Polar metabolites in whole prepupae of the alfalfa leafcutting bee Megachile rotundata

The alfalfa leafcutting bee is a solitary pollinator that overwinters as a prepupa, the resting larval stage before pupation, and is kept in cold storage by growers. These prepupae were taken straight from storage before development was started. Whole bodies were extracted with methyl tert-butyl ether, methanol and water, and the polar aqueous phase was derivatized and measured by gas chromatography–mass spectrometry. Identifications come from spectral library matching and are tentative.

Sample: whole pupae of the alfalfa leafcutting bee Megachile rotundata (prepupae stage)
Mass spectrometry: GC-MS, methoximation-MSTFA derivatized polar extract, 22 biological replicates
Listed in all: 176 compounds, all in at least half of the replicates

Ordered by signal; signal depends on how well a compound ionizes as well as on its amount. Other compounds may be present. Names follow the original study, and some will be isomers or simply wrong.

1. Proline
2. Glucose
3. Ornithine
4. Galactosamine
5. 3-Phosphoglyceric acid
6. N-Carbamoylaspartic acid
7. Uric acid
8. Tyrosine
9. Trehalose
10. Glycine
11. Gentiobiose
12. Alanine
13. Lysine
14. Pyroglutamic acid
15. Glycerol
16. trans-2-Hexenoic acid
17. Indoleacetic acid
18. Valine
19. Phosphate
20. Lactic acid
21. Taurine
22. Galactose
23. 3-Oxoadipic acid
24. Nonanoic acid
25. Glutamic acid
26. Isocitric acid or Citric acid
27. Glutamine
28. Tryptamine
29. Hexadecanol
30. Glycolic acid
31. N-Acetylhexosamine
32. Hydroxyproline
33. Isoleucine
34. 2,3-Diaminopropionic acid
35. Threonine
36. Aspartic acid
37. Histidine
38. Phosphoethanolamine
39. Ala-Ala
40. Serine
41. Phenylalanine
42. Ethanolamine
43. Ribitol
44. 3-Methylglutaric acid
45. Methionine
46. Mannitol
47. Tartaric acid
48. Urea
49. Citrulline
50. Methionine sulfoxide
51. Allose
52. Inosine
53. Uridine
54. 1-Amino-2-propanol
55. Asparagine
56. Fructose 6-phosphate
57. Hexaric acid
58. Mannonic acid
59. Gluconolactone
60. Isohexonic acid
61. Pyrophosphate
62. Hydroxylamine
63. 3'-AMP
64. Erythronic acid
65. Erythritol
66. Glucose 6-phosphate
67. trans-2-Dodecenyl acetate
68. Hexose
69. Sorbose
70. beta-Alanine
71. Gly-Gly
72. Oxamic acid
73. Octadecanol
74. 3-Hydroxy-3-methylglutaric acid
75. 11-Eicosenol
76. Spermidine
77. N-Acetylglucosamine
78. Hexose 6-phosphate
79. Malic acid
80. Glucosaminic acid
81. Fumaric acid
82. Fructose
83. Nicotinic acid
84. N-Acetylglucosamine 6-phosphate
85. 3-Hydroxybutyric acid
86. Xylitol
87. 2-Hydroxybutyric acid
88. N-Acetylgalactosamine
89. Palmitic acid
90. DOPA
91. N-Acetylputrescine
92. Glycerol 1-phosphate
93. 2-Oxoglutaric acid
94. Inositol
95. Methylmalonic acid
96. Sophorose
97. Ethyl 2-hydroxyvalerate
98. Iminodiacetic acid
99. 2-Aminobutyric acid
100. threo-3-Methylaspartic acid
101. Adenosine
102. 3-Hydroxykynurenine
103. 1-Methylgalactose
104. Stearic acid
105. Melibiose
106. Sorbitol
107. Malonic acid
108. Lactose
109. Xylonic acid
110. Cadaverine
111. 4-Hydroxyproline
112. Sarcosine
113. 1-Aminocyclopropane-1-carboxylic acid
114. 5-Aminolevulinic acid
115. Glucaric acid
116. Ribulose 5-phosphate
117. Quinic acid
118. GABA
119. Iditol
120. Uracil
121. Linoleic acid
122. Sucrose
123. Pantothenic acid
124. Maltotriose
125. Myristic acid
126. Panose
127. UDP-N-acetylglucosamine
128. Palmitoleic acid
129. Xanthine
130. Melezitose
131. Galactonic acid
132. Benzylamine
133. Isomaltose
134. 2-Hexanol
135. AMP
136. Guanosine
137. Glycerol 3-galactoside
138. Adenine
139. Succinic acid
140. 1-Methylhistidine
141. 6-Phosphogluconic acid
142. Galactinol
143. Oleic acid
144. Cystine
145. 1,5-Anhydroglucitol
146. 3-Aminopropionitrile
147. Xanthosine
148. Lauric acid
149. Thymine
150. FA 18:3
151. beta-N-Methylamino-alanine
152. 4-Hydroxypyridine
153. Cysteamine
154. 7-Methylguanine
155. O-Acetylserine
156. 5-Oxoproline
157. Benzoic acid
158. UDP
159. Hypoxanthine
160. Glucuronic acid
161. 3-Aminoisobutyric acid
162. MG 18:1
163. Homocysteine
164. 1-Methylhistamine
165. Maltotriitol
166. Dopamine
167. N-Acetylserotonin
168. Maltose
169. Deoxyinosine
170. Galactose 6-phosphate
171. Histamine
172. Putrescine
173. Leucine
174. Tyramine
175. Serotonin
176. Hypotaurine

Proline leads the list, which fits its role as a major free amino acid and energy source in insect hemolymph. Glucose and trehalose, the main circulating insect sugar, rank high, as does uric acid, the nitrogenous waste that insects store. Ornithine and several other amino acids also rank prominently.